Title: Os10g0415800 (Acylamino-acid-releasing enzyme 2), Oryza sativa

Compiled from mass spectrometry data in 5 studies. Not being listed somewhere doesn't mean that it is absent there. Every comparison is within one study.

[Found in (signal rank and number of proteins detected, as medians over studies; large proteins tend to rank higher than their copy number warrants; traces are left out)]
leaf (Oryza sativa with Magnaporthe oryzae)  #1500 of 2300 (1 study)
shoot  #2200 of 4300 (1 study)
shoot (Oryza sativa with Rhizoctonia solani)  #2200 of 4300 (1 study)
seed  #3300 of 6000 (1 study)
leaf  #4200 of 6800 (4 studies, 1500 to 4800)